Homo sapiens ZDHHC1 – Palmitoyltransferase ZDHHC1

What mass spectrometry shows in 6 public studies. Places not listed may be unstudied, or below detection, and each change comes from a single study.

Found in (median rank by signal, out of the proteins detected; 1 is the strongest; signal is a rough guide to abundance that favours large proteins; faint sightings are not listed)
• urine: #1400 of 2100 (2 studies, 1300 to 1500)

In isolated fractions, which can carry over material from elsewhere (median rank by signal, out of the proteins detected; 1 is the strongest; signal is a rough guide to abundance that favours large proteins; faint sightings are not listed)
• urine, extracellular vesicles: #380 of 1600 (2 studies, 300 to 470)

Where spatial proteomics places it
• cytosol (UniProt gives endosome membrane and endoplasmic reticulum): SGBS preadipocytes

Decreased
• iPSC 201B7 vs parental dermal fibroblasts, in human induced pluripotent stem cells 201B7 vs human dermal fibroblasts HDF1388 in culture: quantified only in Fibroblasts (n=3)